Title: Apis mellifera LOC724421 (Fibrillin-2) [A0A7M7MVC3]

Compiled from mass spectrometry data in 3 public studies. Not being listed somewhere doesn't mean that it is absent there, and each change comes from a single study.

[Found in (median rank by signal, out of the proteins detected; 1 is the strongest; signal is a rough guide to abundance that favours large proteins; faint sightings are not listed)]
- venom — no. 110 of 450 (1 study)
- whole body — no. 480 of 1700 (1 study)
- sperm — no. 1900 of 3400 (1 study)